Myosin heavy chain (myo-sex) in Aedes aegypti

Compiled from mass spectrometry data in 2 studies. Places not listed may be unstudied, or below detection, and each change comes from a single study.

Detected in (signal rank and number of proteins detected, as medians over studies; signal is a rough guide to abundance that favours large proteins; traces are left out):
* testis (Aedes aegypti with Wolbachia pipientis)	rank 17 of 2400 (1 study)
* adult female	rank 71 of 450 (1 study)

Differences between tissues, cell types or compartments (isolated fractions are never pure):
* early embryo vs testis, in Aedes aegypti: quantified only in testis (n=3)